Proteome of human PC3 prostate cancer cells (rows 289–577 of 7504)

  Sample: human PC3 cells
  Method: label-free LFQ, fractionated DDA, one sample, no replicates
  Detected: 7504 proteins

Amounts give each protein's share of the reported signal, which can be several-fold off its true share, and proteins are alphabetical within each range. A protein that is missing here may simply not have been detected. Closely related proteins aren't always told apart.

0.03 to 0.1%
  Epididymis secretory sperm binding protein (A0A384N6B9)
  ATP-binding cassette sub-family E member 1 (ABCE1)
  Very long-chain specific acyl-CoA dehydrogenase, mitochondrial (ACADVL)
  Acetyl-CoA acetyltransferase, mitochondrial (ACAT1)
  Aconitate hydratase, mitochondrial (ACO2)
  Cytosolic acyl coenzyme A thioester hydrolase (ACOT7)
  Actin, alpha cardiac muscle 1 (ACTC1/ACTA1)
  Actin-related protein 3 (ACTR3)
  Alcohol dehydrogenase class-3 (ADH5)
  Adenosine kinase (ADK)
  Anterior gradient protein 2 homolog (AGR2)
  Protein AHNAK2 (AHNAK2)
  Delta-1-pyrroline-5-carboxylate synthase (ALDH18A1)
  Fructose-bisphosphate aldolase C (ALDOC)
  Aminopeptidase N (ANPEP)
  Annexin A3 (ANXA3)
  AP-1 complex subunit beta-1 (AP1B1)
  AP-2 complex subunit alpha-1 (AP2A1)
  DNA repair nuclease/redox regulator APEX1 (APEX1)
  Coatomer subunit delta (ARCN1)
  ADP-ribosylation factor 4 (ARF4)
  Rho GTPase-activating protein 29 (ARHGAP29)
  Actin-related protein 2/3 complex subunit 2 (ARPC2)
  Aspartyl/asparaginyl beta-hydroxylase (ASPH)
  ATPase family AAA domain-containing protein 3A (ATAD3A)
  Atlastin-3 (ATL3)
  MICOS complex subunit MIC60 (B4DKR1)
  Barrier-to-autointegration factor (BANF1)
  Brain acid soluble protein 1 (BASP1)
  B-cell receptor-associated protein 31 (BCAP31)
  Flavin reductase (NADPH) (BLVRB)
  Basigin (BSG)
  eIF5-mimic protein 2 (BZW1)
  Calcyclin-binding protein (CACYBP)
  Calpain small subunit 1 (CAPNS1)
  F-actin-capping protein subunit alpha-1 (CAPZA1)
  F-actin-capping protein subunit beta (CAPZB)
  Catalase (CAT)
  Chromobox protein homolog 3 (CBX3)
  Cell cycle and apoptosis regulator protein 2 (CCAR2)
  Hsp90 co-chaperone Cdc37 (CDC37)
  Chloride intracellular channel protein 4 (CLIC4)
  Collagen alpha-1(VI) chain (COL6A1)
  Coatomer subunit beta' (COPB2)
  Coatomer subunit gamma-1 (COPG1)
  Coronin-1C (CORO1C)
  Coactosin-like protein (COTL1)
  Copine-3 (CPNE3)
  Cysteine-rich protein 2 (CRIP2)
  Cold shock domain-containing protein E1 (CSDE1)
  Src substrate cortactin (CTTN)
  NADH-cytochrome b5 reductase 3 (CYB5R3)
  CYFIP-related Rac1 interactor B (CYRIB)
  Acyl-CoA-binding protein (DBI)
  Drebrin (DBN1)
  Dolichyl-diphosphooligosaccharide--protein glycosyltransferase 48 kDa subunit (DDOST)
  ATP-dependent RNA helicase DDX1 (DDX1)
  2,4-dienoyl-CoA reductase [(3E)-enoyl-CoA-producing], mitochondrial (DECR1)
  ATP-dependent RNA helicase DHX15 (DHX15)
  Dihydrolipoyl dehydrogenase, mitochondrial (DLD)
  DnaJ homolog subfamily B member 1 (DNAJB1)
  Dynamin-2 (DNM2)
  Dihydropyrimidinase-related protein 2 (DPYSL2)
  Destrin (DSTN)
  Thymidylate kinase (DTYMK)
  Elongation factor 1-alpha 2 (EEF1A2)
  Elongation factor 1-beta (EEF1B2)
  116 kDa U5 small nuclear ribonucleoprotein component (EFTUD2)
  Eukaryotic translation initiation factor 3 subunit A (EIF3A)
  Eukaryotic translation initiation factor 3 subunit C (EIF3C/EIF3CL)
  Eukaryotic translation initiation factor 3 subunit G (EIF3G)
  Eukaryotic translation initiation factor 3 subunit I (EIF3I)
  Eukaryotic translation initiation factor 3 subunit L (EIF3L)
  Eukaryotic translation initiation factor 4B (EIF4B)
  Eukaryotic translation initiation factor 4 gamma 2 (EIF4G2)
  Eukaryotic translation initiation factor 4H (EIF4H)
  Eukaryotic translation initiation factor 5 (EIF5)
  Eukaryotic translation initiation factor 5B (EIF5B)
  ELAV-like protein 1 (ELAVL1)
  Gamma-enolase (ENO2)
  ERO1-like protein alpha (ERO1A)
  Extended synaptotagmin-1 (ESYT1)
  Phenylalanine--tRNA ligase beta subunit (FARSB)
  rRNA 2'-O-methyltransferase fibrillarin (FBL)
  Peptidyl-prolyl cis-trans isomerase FKBP1A (FKBP1A)
  Peptidyl-prolyl cis-trans isomerase FKBP3 (FKBP3)
  Peptidyl-prolyl cis-trans isomerase FKBP4 (FKBP4)
  Ferritin heavy chain (FTH1)
  Ras GTPase-activating protein-binding protein 1 (G3BP1)
  Glycine--tRNA ligase (GARS1)
  Trifunctional purine biosynthetic protein adenosine-3 (GART)
  1,4-alpha-glucan-branching enzyme (GBE1)
  ATPase GET3 (GET3)
  GMP synthase [glutamine-hydrolyzing] (GMPS)
  Guanine nucleotide-binding protein G(i) subunit alpha-2 (GNAI2)
  Guanine nucleotide-binding protein G(I)/G(S)/G(T) subunit beta-2 (GNB2)
  Eukaryotic peptide chain release factor GTP-binding subunit ERF3A (GSPT1)
  Histone H1.0 (H1-0)
  Histone H2B type 1-B (H2BC3)
  Trifunctional enzyme subunit beta, mitochondrial (HADHB)
  Hexokinase-2 (HK2)
  High mobility group protein B1 (HMGB1/HMGB1P1)
  High mobility group nucleosome-binding domain-containing protein 3 (HMGN3)
  Heterogeneous nuclear ribonucleoprotein A3 (HNRNPA3)
  Heterogeneous nuclear ribonucleoprotein A/B (HNRNPAB)
  Heterogeneous nuclear ribonucleoprotein F (HNRNPF)
  Heterogeneous nuclear ribonucleoprotein U-like protein 2 (HNRNPUL2)
  Hippocalcin-like protein 1 (HPCAL1)
  3-hydroxyacyl-CoA dehydrogenase type-2 (HSD17B10)
  Heat shock 70 kDa protein 6 (HSPA6/HSPA7)
  10 kDa heat shock protein, mitochondrial (HSPE1)
  Isoleucine--tRNA ligase, cytoplasmic (IARS1)
  Isoleucine--tRNA ligase, mitochondrial (IARS2)
  Importin-7 (IPO7)
  Ubiquitin-like protein ISG15 (ISG15)
  Integrin alpha-2 (ITGA2)
  Integrin beta-4 (ITGB4)
  Jupiter microtubule associated homolog 1 (JPT1)
  Lysine--tRNA ligase (KARS1)
  Kinesin-1 heavy chain (KIF5B)
  Keratin, type I cytoskeletal 19 (KRT19)
  Keratin, type II cuticular Hb6 (KRT86)
  Leucine--tRNA ligase, cytoplasmic (LARS1)
  LIM and SH3 domain protein 1 (LASP1)
  Galectin-3 (LGALS3)
  Protein ERGIC-53 (LMAN1)
  Lamin-B2 (LMNB2)
  LIM domain 7 (LMO7)
  Leucine-rich repeat-containing protein 47 (LRRC47)
  Leucine rich repeat (In FLII) interacting protein 1, isoform CRA_c (LRRFIP1)
  Microtubule-associated protein 1B (MAP1B)
  Microtubule-associated protein RP/EB family member 1 (MAPRE1)
  Myristoylated alanine-rich C-kinase substrate (MARCKS)
  Methionine--tRNA ligase, cytoplasmic (MARS1)
  S-adenosylmethionine synthase isoform type-2 (MAT2A)
  DNA replication licensing factor MCM3 (MCM3)
  DNA replication licensing factor MCM6 (MCM6)
  Myosin regulatory light chain 12B (MYL12B/MYL12A)
  Myosin light polypeptide 6 (MYL6)
  Myosin light chain 6B (MYL6B)
  Unconventional myosin-Ic (MYO1C)
  Nicotinamide phosphoribosyltransferase (NAMPT)
  Asparagine--tRNA ligase, cytoplasmic (NARS1)
  Protein NDRG1 (NDRG1)
  Neurofilament light polypeptide (NEFL)
  Nucleolar protein 56 (NOP56)
  RNA cytosine C(5)-methyltransferase NSUN2 (NSUN2)
  NUMA1
  Obg-like ATPase 1 (OLA1)
  Ubiquitin thioesterase OTUB1 (OTUB1)
  Proliferation-associated protein 2G4 (PA2G4)
  Serine/threonine-protein kinase PAK 2 (PAK2)
  Proliferating cell nuclear antigen (PCNA)
  Pyruvate dehydrogenase E1 component subunit alpha, somatic form, mitochondrial (PDHA1)
  HCG2044781 (PEDS1-UBE2V1)
  ATP-dependent 6-phosphofructokinase, liver type (PFKL)
  ATP-dependent 6-phosphofructokinase, platelet type (PFKP)
  6-phosphogluconolactonase (PGLS)
  Prohibitin-2 (PHB2)
  Perilipin-3 (PLIN3)
  Peptidyl-prolyl cis-trans isomerase F, mitochondrial (PPIF)
  Thioredoxin-dependent peroxide reductase, mitochondrial (PRDX3)
  Peroxiredoxin-4 (PRDX4)
  cAMP-dependent protein kinase type I-alpha regulatory subunit (PRKAR1A)
  Pre-mRNA-processing factor 19 (PRPF19)
  Pre-mRNA-processing-splicing factor 8 (PRPF8)
  Protein PRRC2C (PRRC2C)
  Proteasome subunit alpha type-1 (PSMA1)
  Proteasome subunit alpha type-3 (PSMA3)
  Proteasome subunit alpha type-5 (PSMA5)
  Proteasome subunit alpha type-6 (PSMA6)
  Proteasome subunit alpha type-7 (PSMA7)
  26S proteasome regulatory subunit 4 (PSMC1)
  26S proteasome regulatory subunit 7 (PSMC2)
  26S proteasome regulatory subunit 6A (PSMC3)
  26S proteasome regulatory subunit 6B (PSMC4)
  26S proteasome regulatory subunit 8 (PSMC5)
  26S proteasome regulatory subunit 10B (PSMC6)
  26S proteasome non-ATPase regulatory subunit 1 (PSMD1)
  26S proteasome non-ATPase regulatory subunit 11 (PSMD11)
  Proteasome activator complex subunit 1 (PSME1)
  Polypyrimidine tract-binding protein 1 (PTBP1)
  Prostaglandin E synthase 3 (PTGES3)
  Paxillin (PXN)
  Proteasome subunit beta type (Q53FT8)
  Translationally-controlled tumor protein (Q9NXW1)
  Ras-related protein Rab-7a (RAB7A)
  Ran-specific GTPase-activating protein (RANBP1)
  E3 SUMO-protein ligase RanBP2 (RANBP2)
  Arginine--tRNA ligase, cytoplasmic (RARS1)
  Histone-binding protein RBBP7 (RBBP7)
  RNA-binding protein 14 (RBM14)
  RNA-binding protein 25 (RBM25)
  RNA-binding motif protein, X chromosome (RBMX)
  Reticulocalbin-1 (RCN1)
  Transforming protein RhoA (RHOA)
  Ribosomal protein L10 (RPL10)
  Large ribosomal subunit protein uL11 (RPL12)
  Large ribosomal subunit protein eL14 (RPL14)
  Large ribosomal subunit protein eL15 (RPL15)
  Large ribosomal subunit protein uL22 (RPL17)
  Large ribosomal subunit protein eL20 (RPL18A)
  Large ribosomal subunit protein eL19 (RPL19)
  Large ribosomal subunit protein eL22 (RPL22)
  Large ribosomal subunit protein eL27 (RPL27)
  Large ribosomal subunit protein uL15 (RPL27A)
  Large ribosomal subunit protein eL29 (RPL29)
  Large ribosomal subunit protein eL31 (RPL31)
  Large ribosomal subunit protein uL6 (RPL9)
  Small ribosomal subunit protein uS17 (RPS11)
  Small ribosomal subunit protein eS12 (RPS12)
  Small ribosomal subunit protein uS15 (RPS13)
  Small ribosomal subunit protein uS8 (RPS15A)
  Small ribosomal subunit protein uS9 (RPS16)
  Small ribosomal subunit protein eS17 (RPS17)
  Small ribosomal subunit protein eS19 (RPS19)
  Small ribosomal subunit protein uS10 (RPS20)
  Small ribosomal subunit protein eS21 (RPS21)
  Small ribosomal subunit protein uS12 (RPS23)
  Small ribosomal subunit protein eS27 (RPS27)
  Small ribosomal subunit protein uS7 (RPS5)
  Small ribosomal subunit protein eS6 (RPS6)
  Small ribosomal subunit protein eS7 (RPS7)
  Ribosomal L1 domain-containing protein 1 (RSL1D1)
  RNA-splicing ligase RtcB homolog (RTCB)
  RuvB-like 1 (RUVBL1)
  RuvB-like 2 (RUVBL2)
  Protein S100-A10 (S100A10)
  Protein S100-A2 (S100A2)
  Scaffold attachment factor B1 (SAFB)
  Small COPII coat GTPase SAR1A (SAR1A)
  Serine--tRNA ligase, cytoplasmic (SARS1)
  Sterol carrier protein 2 (SCP2)
  Succinate dehydrogenase [ubiquinone] flavoprotein subunit, mitochondrial (SDHA)
  Protein transport protein Sec31A (SEC31A)
  Septin-2 (SEPTIN2)
  Septin-7 (SEPTIN7)
  Serpin B5 (SERPINB5)
  Serpin B6 (SERPINB6)
  Splicing factor 3A subunit 1 (SF3A1)
  Splicing factor 3B subunit 1 (SF3B1)
  Splicing factor 3B subunit 2 (SF3B2)
  Splicing factor 3B subunit 3 (SF3B3)
  Solute carrier family 25 member 3 (SLC25A3)
  U1 small nuclear ribonucleoprotein 70 kDa (SNRNP70)
  Sorcin (SRI)
  Signal recognition particle 9 kDa protein (SRP9)
  Serrate RNA effector molecule homolog (SRRT)
  Serine/arginine-rich splicing factor 1 (SRSF1)
  Serine/arginine-rich splicing factor 2 (SRSF2)
  Serine/arginine-rich splicing factor 3 (SRSF3)
  Serine/arginine-rich splicing factor 7 (SRSF7)
  Lupus La protein (SSB)
  Stathmin (STMN1)
  Small ubiquitin-related modifier 2 (SUMO2)
  Heterogeneous nuclear ribonucleoprotein Q (SYNCRIP)
  Threonine--tRNA ligase 1, cytoplasmic (TARS1)
  Very-long-chain enoyl-CoA reductase (TECR)
  Protein-glutamine gamma-glutamyltransferase 2 (TGM2)
  Thyroid hormone receptor-associated protein 3 (THRAP3)
  Thymosin beta-10 (TMSB10)
  Thioredoxin-related transmembrane protein 1 (TMX1)
  Transportin-1 (TNPO1)
  Nucleoprotein TPR (TPR)
  Translationally-controlled tumor protein (TPT1)
  Heat shock protein 75 kDa, mitochondrial (TRAP1)
  E3 ubiquitin/ISG15 ligase TRIM25 (TRIM25)
  Twinfilin-2 (TWF2)
  Thioredoxin domain-containing protein 17 (TXNDC17)
  Thioredoxin-like protein 1 (TXNL1)
  Ubiquitin-like modifier-activating enzyme 6 (UBA6)
  NEDD8-conjugating enzyme Ubc12 (UBE2M)
  Ubiquitin-conjugating enzyme E2 N (UBE2N/UBE2NL)
  E3 ubiquitin-protein ligase UBR4 (UBR4)
  UDP-glucose 6-dehydrogenase (UGDH)
  Regulator of nonsense transcripts 1 (UPF1)
  Cytochrome b-c1 complex subunit 1, mitochondrial (UQCRC1)
  Cytochrome b-c1 complex subunit 2, mitochondrial (UQCRC2)
  Ubiquitin carboxyl-terminal hydrolase 14 (USP14)
  Ubiquitin carboxyl-terminal hydrolase 5 (USP5)
  Utrophin (UTRN)
  Vesicle-associated membrane protein-associated protein A (VAPA)
  Synaptic vesicle membrane protein VAT-1 homolog (VAT1)
  Vacuolar protein sorting-associated protein 35 (VPS35)
  WD repeat-containing protein 11 (WDR11)
  Exportin-1 (XPO1)
  Tyrosine--tRNA ligase, cytoplasmic (YARS1)
  14-3-3 protein gamma (YWHAG)
  Zinc finger protein 185 (ZNF185)